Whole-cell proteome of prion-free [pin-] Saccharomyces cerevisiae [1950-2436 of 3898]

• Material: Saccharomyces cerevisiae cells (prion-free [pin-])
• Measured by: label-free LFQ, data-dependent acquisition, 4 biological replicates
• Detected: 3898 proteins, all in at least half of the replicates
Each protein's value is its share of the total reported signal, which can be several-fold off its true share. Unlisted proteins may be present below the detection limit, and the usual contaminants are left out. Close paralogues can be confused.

• BUG1 [37 ppm]
• RKM1 [37 ppm]
• AIM24 [37 ppm]
• HEM12 [37 ppm]
• HSM3 [37 ppm]
• BOI2 [37 ppm]
• HXT7/HXT6 [37 ppm, found in 2 of 4]
• NOP8 [37 ppm]
• SMD2 [37 ppm]
• RIM11 [37 ppm]
• IKI1 [37 ppm]
• PAM18 [37 ppm]
• AIM7 [37 ppm]
• SEC22 [37 ppm]
• ASK10 [37 ppm]
• ALG5 [37 ppm]
• PEX30 [37 ppm]
• VTI1 [37 ppm]
• GLO1 [37 ppm]
• MNN10 [37 ppm]
• RPL22B [37 ppm]
• APQ12 [37 ppm]
• YEA6 [37 ppm, found in 3 of 4]
• SMY1 [37 ppm]
• RPC37 [36 ppm]
• CGI121 [36 ppm]
• SPB4 [36 ppm]
• RIB5 [36 ppm]
• MDE1 [36 ppm]
• CBC2 [36 ppm]
• NUC1 [36 ppm]
• BAP2 [36 ppm]
• SML1 [36 ppm]
• UBP10 [36 ppm]
• URM1 [36 ppm]
• TFB1 [36 ppm]
• YMC2 [36 ppm]
• MNS1 [36 ppm]
• ATP18 [36 ppm]
• YDL144C [35 ppm]
• YPR063C [35 ppm]
• RPA14 [35 ppm]
• TAH1 [35 ppm]
• HMG2 [35 ppm]
• ORM2 [35 ppm]
• MRX12 [35 ppm]
• BOS1 [35 ppm]
• COG3 [35 ppm]
• UTP30 [35 ppm]
• SWI6 [35 ppm]
• COX13 [35 ppm]
• SIF2 [35 ppm]
• IAH1 [35 ppm]
• RCF2 [35 ppm]
• GTS1 [35 ppm]
• SEC11 [35 ppm]
• BEM4 [35 ppm]
• RSA3 [35 ppm]
• YAP1 [35 ppm]
• NMD2 [35 ppm]
• SEC10 [35 ppm]
• POP2 [34 ppm]
• RAD50 [34 ppm]
• VPS29 [34 ppm]
• RSE1 [34 ppm]
• RNA14 [34 ppm]
• NUP53 [34 ppm]
• GYP5 [34 ppm]
• CCC1 [34 ppm]
• BOL2 [34 ppm]
• SLM1 [34 ppm]
• CYC3 [34 ppm]
• SAM50 [34 ppm]
• CNA1 [34 ppm]
• MCM7 [34 ppm]
• MRPL19 [34 ppm]
• CYR1 [34 ppm]
• IRR1 [34 ppm]
• OTU1 [34 ppm]
• MAM3 [34 ppm]
• DBF2 [33 ppm]
• SIS2 [33 ppm]
• UBX2 [33 ppm]
• GRX6 [33 ppm]
• YML096W [33 ppm]
• IRC22 [33 ppm]
• IPI1 [33 ppm]
• BUD6 [33 ppm]
• CUE1 [33 ppm]
• SED5 [33 ppm]
• SNL1 [33 ppm]
• EXP1 [33 ppm]
• SFT1 [33 ppm]
• HAT1 [33 ppm]
• GGA1 [33 ppm]
• ERG24 [33 ppm]
• YPL067C [33 ppm]
• KTI12 [33 ppm]
• DCS2 [33 ppm]
• ALD2 [33 ppm]
• MRPS8 [33 ppm]
• RAI1 [33 ppm]
• NRP1 [33 ppm]
• SUM1 [33 ppm]
• RTT102 [33 ppm]
• SRB4 [33 ppm]
• NEO1 [32 ppm]
• LSM1 [32 ppm]
• SNX3 [32 ppm]
• BUD23 [32 ppm]
• PTK2 [32 ppm]
• COG2 [32 ppm]
• MOB1 [32 ppm]
• VPS45 [32 ppm]
• TIP20 [32 ppm]
• NCB2 [32 ppm]
• MXR2 [32 ppm]
• POL31 [32 ppm]
• SGN1 [32 ppm]
• HOS3 [32 ppm]
• AFG3 [32 ppm]
• YPR172W [32 ppm]
• YPT6 [32 ppm]
• PMC1 [32 ppm]
• PEX14 [32 ppm]
• YMR130W [32 ppm]
• UBX7 [32 ppm]
• GRX7 [32 ppm]
• APA2 [32 ppm]
• RTT107 [32 ppm]
• PIN4 [31 ppm]
• HEM14 [31 ppm]
• MOG1 [31 ppm]
• MRPL11 [31 ppm]
• MFT1 [31 ppm]
• ALG11 [31 ppm]
• APL1 [31 ppm]
• SAM35 [31 ppm]
• YGR117C [31 ppm]
• MRP13 [31 ppm]
• UBC6 [31 ppm]
• OM14 [31 ppm]
• RRP17 [31 ppm]
• CDC123 [31 ppm]
• SQS1 [31 ppm]
• TPO3 [31 ppm]
• YJL218W [31 ppm]
• YCK1 [31 ppm]
• NPY1 [31 ppm]
• TFA2 [31 ppm]
• AOS1 [31 ppm]
• LYS2 [31 ppm]
• MRPL35 [31 ppm]
• RGA1 [31 ppm]
• SFT2 [31 ppm]
• SAM3 [31 ppm]
• TGL1 [31 ppm]
• NBP35 [31 ppm]
• PAM16 [31 ppm]
• DUR1,2 [31 ppm]
• KTR6 [31 ppm]
• MET13 [31 ppm]
• TIM17 [31 ppm]
• VPS53 [31 ppm]
• SEM1 [31 ppm]
• CBP6 [31 ppm]
• RBA50 [31 ppm]
• TYW3 [31 ppm]
• TTI1 [31 ppm]
• ATP20 [30 ppm]
• ODC2 [30 ppm]
• PNS1 [30 ppm]
• UTP11 [30 ppm]
• DYN2 [30 ppm]
• MNL2 [30 ppm]
• COX5A [30 ppm]
• MRPS5 [30 ppm]
• AAT1 [30 ppm]
• MRPL40 [30 ppm]
• TAO3 [30 ppm]
• SNF2 [30 ppm]
• DTD1 [30 ppm]
• RUB1 [30 ppm]
• CKS1 [30 ppm]
• FCF1 [30 ppm]
• PDH1 [30 ppm]
• QCR10 [30 ppm]
• SDH3 [30 ppm]
• SCT1 [30 ppm]
• SET1 [30 ppm]
• POM33 [29 ppm]
• YMR196W [29 ppm]
• LIP5 [29 ppm]
• NPC2 [29 ppm]
• GEA1 [29 ppm]
• ECT1 [29 ppm]
• RSM28 [29 ppm]
• YNR034W-A [29 ppm]
• RAM2 [29 ppm]
• BEM1 [29 ppm]
• GYL1 [29 ppm]
• PSY2 [29 ppm]
• RPC25 [29 ppm]
• CYB2 [29 ppm]
• VMS1 [29 ppm]
• CSG2 [29 ppm]
• BUD14 [29 ppm]
• SCO1 [29 ppm]
• POF1 [29 ppm]
• SKG3 [29 ppm]
• CDC36 [29 ppm]
• CST26 [29 ppm]
• ATP11 [29 ppm]
• RUP1 [29 ppm]
• PHO4 [29 ppm]
• HUB1 [29 ppm]
• TRM10 [29 ppm]
• YDR061W [29 ppm]
• IOC2 [29 ppm]
• RCM1 [29 ppm]
• CBP3 [29 ppm]
• YOR1 [29 ppm]
• BNI4 [28 ppm]
• YLL032C [28 ppm]
• PAP2 [28 ppm]
• SEC5 [28 ppm]
• MSN2 [28 ppm]
• GDS1 [28 ppm]
• ERP2 [28 ppm]
• MRS4 [28 ppm]
• PGC1 [28 ppm]
• RBD2 [28 ppm]
• KRE9 [28 ppm]
• ATP12 [28 ppm]
• ALG13 [28 ppm]
• MRPS9 [28 ppm]
• SEC12 [28 ppm]
• REI1 [28 ppm]
• PEA2 [28 ppm]
• UBC7 [28 ppm]
• MLC2 [28 ppm]
• MRN1 [28 ppm]
• DSE4 [28 ppm]
• PRP19 [28 ppm]
• RSC1 [28 ppm]
• RHO2 [28 ppm]
• EMA19 [27 ppm]
• OPT1 [27 ppm]
• YRA2 [27 ppm]
• HLJ1 [27 ppm]
• CAB1 [27 ppm]
• MRPL13 [27 ppm]
• PTC1 [27 ppm]
• MRP51 [27 ppm]
• YGR026W [27 ppm]
• SCM4 [27 ppm]
• RAD6 [27 ppm]
• CCW14 [27 ppm]
• RPP1 [27 ppm]
• KIN2 [27 ppm]
• SET2 [27 ppm]
• PIK1 [27 ppm]
• OST6 [27 ppm]
• SIL1 [27 ppm]
• NAM9 [27 ppm]
• PTC4 [27 ppm]
• RPC17 [27 ppm]
• DET1 [27 ppm]
• MRPS17 [27 ppm]
• ECM1 [27 ppm]
• YPL245W [27 ppm]
• SPT8 [27 ppm]
• CAK1 [27 ppm]
• FIP1 [27 ppm]
• SRB2 [27 ppm]
• TRM9 [27 ppm]
• TFC7 [27 ppm]
• POP4 [27 ppm]
• GPM3 [26 ppm]
• RQC1 [26 ppm]
• NNR2 [26 ppm]
• OSH2 [26 ppm]
• RNH70 [26 ppm]
• VTA1 [26 ppm]
• COG4 [26 ppm]
• WHI2 [26 ppm]
• MDR1 [26 ppm]
• MNR2 [26 ppm]
• TAF2 [26 ppm]
• ADD37 [26 ppm]
• MCD4 [26 ppm]
• SGF73 [26 ppm]
• FMP42 [26 ppm]
• YMR310C [26 ppm]
• SRP102 [26 ppm]
• FMN1 [26 ppm]
• GUP1 [26 ppm]
• YJR142W [26 ppm]
• PHO90 [26 ppm]
• SEC15 [26 ppm]
• GPN3 [26 ppm]
• CDC16 [26 ppm]
• MPM1 [26 ppm]
• AGE2 [26 ppm]
• LAG1 [26 ppm]
• APT2 [26 ppm]
• GYP7 [26 ppm]
• CDC31 [26 ppm]
• HIS2 [26 ppm]
• YER152C [26 ppm]
• SEC9 [26 ppm]
• TMT1 [26 ppm]
• ENV9 [26 ppm]
• ARF3 [26 ppm]
• PEP8 [26 ppm]
• YGK1 [26 ppm]
• SWR1 [25 ppm]
• ALY2 [25 ppm]
• MMS1 [25 ppm]
• EAF3 [25 ppm]
• PSD1 [25 ppm]
• PLP1 [25 ppm]
• STE12 [25 ppm]
• NPR1 [25 ppm]
• TAH18 [25 ppm]
• SPT7 [25 ppm]
• YOS9 [25 ppm]
• PTC5 [25 ppm]
• ADH5 [25 ppm]
• GAL83 [25 ppm]
• IES1 [25 ppm]
• SKI6 [25 ppm]
• SIM1 [25 ppm]
• YJR015W [25 ppm]
• MRC1 [25 ppm]
• BET3 [25 ppm]
• TLG1 [25 ppm]
• ZNG1 [25 ppm]
• CLA4 [25 ppm]
• VPS33 [25 ppm]
• ELP6 [25 ppm]
• NCS2 [25 ppm]
• RSM25 [25 ppm]
• SRY1 [25 ppm]
• HSH155 [25 ppm]
• NYV1 [25 ppm]
• THI80 [25 ppm]
• CUZ1 [24 ppm]
• EGO2 [24 ppm]
• CTR86 [24 ppm]
• ISC1 [24 ppm]
• SEC39 [24 ppm]
• SNO1 [24 ppm]
• BUD32 [24 ppm]
• VPS17 [24 ppm]
• PMT6 [24 ppm]
• YKL071W [24 ppm]
• TRS120 [24 ppm]
• COQ8 [24 ppm]
• FLC1 [24 ppm]
• YRB30 [24 ppm]
• SEC8 [24 ppm]
• IML2 [24 ppm]
• YGR111W [24 ppm]
• COX9 [24 ppm, found in 2 of 4]
• MGR3 [24 ppm]
• RAD3 [24 ppm]
• VPS24 [24 ppm]
• MRPL25 [24 ppm]
• MAK10 [24 ppm]
• GTT3 [24 ppm]
• TRS31 [24 ppm]
• FAL1 [24 ppm]
• YMR1 [24 ppm]
• BUD17 [24 ppm]
• VAM7 [24 ppm]
• SVP26 [24 ppm]
• APM4 [23 ppm]
• LRP1 [23 ppm]
• RRP40 [23 ppm]
• NHA1 [23 ppm]
• RIO1 [23 ppm]
• CHZ1 [23 ppm]
• HPR1 [23 ppm]
• PSK1 [23 ppm]
• MDL2 [23 ppm]
• SPP41 [23 ppm]
• YDR248C [23 ppm]
• UBP12 [23 ppm]
• SOL1 [23 ppm]
• JSN1 [23 ppm]
• ENT1 [23 ppm]
• NGR1 [23 ppm]
• VRP1 [23 ppm]
• FCY2 [23 ppm]
• PXR1 [23 ppm]
• NIT2 [23 ppm]
• MRPL7 [23 ppm]
• DIG1 [23 ppm]
• REF2 [23 ppm]
• ATX1 [23 ppm]
• AIM36 [23 ppm]
• TY1B-GR3/TY1B-BR [23 ppm]
• SDT1 [23 ppm]
• ATP15 [23 ppm]
• BUL1 [23 ppm]
• YDR391C [23 ppm]
• ALK1 [23 ppm]
• RTN2 [23 ppm]
• TOF2 [23 ppm, found in 3 of 4]
• UBC8 [23 ppm]
• YLR363W-A [23 ppm]
• CDC34 [23 ppm]
• YML6 [23 ppm]
• SEC6 [23 ppm]
• ECM15 [23 ppm]
• YPL034W [23 ppm]
• TIP41 [23 ppm]
• CBK1 [23 ppm]
• RSM24 [22 ppm]
• CDC14 [22 ppm]
• SDH2 [22 ppm]
• SKN7 [22 ppm]
• VAM6 [22 ppm]
• NST1 [22 ppm]
• SMD1 [22 ppm]
• YPR089W [22 ppm]
• ISW2 [22 ppm]
• NTE1 [22 ppm]
• MUP1 [22 ppm]
• APM1 [22 ppm]
• ASG1 [22 ppm]
• PCT1 [22 ppm]
• FCP1 [22 ppm]
• MAK3 [22 ppm]
• YDR222W [22 ppm]
• AXL1 [22 ppm]
• SPC1 [22 ppm]
• SWD2 [22 ppm]
• TPT1 [22 ppm]
• FKH2 [22 ppm]
• SWA2 [22 ppm]
• RCY1 [22 ppm]
• ISU1 [22 ppm]
• RFT1 [22 ppm]
• PIH1 [22 ppm]
• KIN1 [22 ppm]
• POS5 [22 ppm]
• REX4 [22 ppm]
• YBR287W [22 ppm]
• YNL050C [22 ppm]
• SEC2 [22 ppm]
• RGD1 [22 ppm]
• FAA3 [22 ppm]
• CAB5 [22 ppm]
• YBR225W [22 ppm]
• VTC5 [21 ppm]
• SPP1 [21 ppm]
• MRPL15 [21 ppm]
• PAM17 [21 ppm]
• YHR045W [21 ppm]
• IST1 [21 ppm]
• PBP2 [21 ppm]
• YPT32 [21 ppm]
• PKH3 [21 ppm, found in 3 of 4]
• MRPL22 [21 ppm]
• YGL041W-A [21 ppm]
• YND1 [21 ppm]
• YMR31 [21 ppm]
• NNR1 [21 ppm]
• SNF5 [21 ppm]
• WHI3 [21 ppm]
• RRF1 [21 ppm]
• RIB2 [21 ppm]
• YCL012C [21 ppm]
• RSM19 [21 ppm]
• RCO1 [21 ppm]
• HEH2 [21 ppm]
• SMC4 [21 ppm]
• YJR085C [21 ppm]
• CTT1 [21 ppm]
• DUS4 [21 ppm]
• MRPL20 [21 ppm]
• PCF11 [21 ppm]
• ATP6 [21 ppm]
• GON7 [21 ppm]
• FRE8 [21 ppm]